Title: PE 19:0_20:4

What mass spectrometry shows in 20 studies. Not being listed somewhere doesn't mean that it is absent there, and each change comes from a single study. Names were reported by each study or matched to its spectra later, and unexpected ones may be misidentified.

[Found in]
- liver (Mus musculus); 5 studies
- Hep3B cells (Homo sapiens); 2 studies
- heart (Mus musculus); 2 studies
- basal ganglia (Mus musculus); 2 studies
- cerebellum (Mus musculus); 2 studies
- cerebral cortex (Mus musculus); 2 studies
- hippocampus (Mus musculus); 2 studies
- hypothalamus (Mus musculus); 2 studies
- medulla (Mus musculus); 2 studies
- midbrain (Mus musculus); 2 studies
- olfactory bulb (Mus musculus); 2 studies
- pons (Mus musculus); 2 studies
- thalamus (Mus musculus); 2 studies
- skeletal muscle (Danio rerio); 1 study
- A549 cells (Homo sapiens); 1 study
- A549 cells (Homo sapiens with Rickettsia parkeri); 1 study
- MIA PaCa-2 cells (Homo sapiens); 1 study
- adrenal gland (Mus musculus); 1 study
- brown adipose tissue (Mus musculus); 1 study
- kidney (Mus musculus); 1 study
- skeletal muscle (Mus musculus); 1 study
- small intestine (Mus musculus); 1 study
- lung airways (Mus musculus); 1 study
- adipose tissue (Mus musculus); 1 study
- inguinal adipose tissue (Mus musculus); 1 study
- perigonadal adipose tissue (Mus musculus); 1 study
- liver tumor (Mus musculus); 1 study
- mPDAC1 cells (Mus musculus); 1 study
- pancreatic cancer cells (Mus musculus); 1 study
- brain (Mus musculus); 1 study
- heart (Rattus norvegicus); 1 study
- kidney (Rattus norvegicus); 1 study
- liver (Rattus norvegicus); 1 study
- brown adipose tissue (Rattus norvegicus); 1 study

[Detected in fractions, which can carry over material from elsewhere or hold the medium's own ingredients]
- heart, mitochondria (Mus musculus); 1 study

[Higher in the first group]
- outer layer of 3D spheroid vs 2D monolayer — human HCT 116 colon carcinoma cells — 1.8-fold (n=4)

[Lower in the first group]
- Fads2 knockout vs wild type — kidney of 8-10 week old male C57BL/6J mice — 1.6-fold (n=3)
- Fads2 knockout vs wild type — liver of 8-10 week old male C57BL/6J mice — 3-fold (n=3)
- SART1 knockout liver tumors vs wild type liver, at 18 months — liver tumors of male Alb-Cre mice aged 18 months vs livers of male Alb-Cre mice aged 18 months — 2.4-fold (n=3)
- Fads2 knockout vs wild type — skeletal muscle of 8-10 week old male C57BL/6J mice — 1.7-fold (n=3)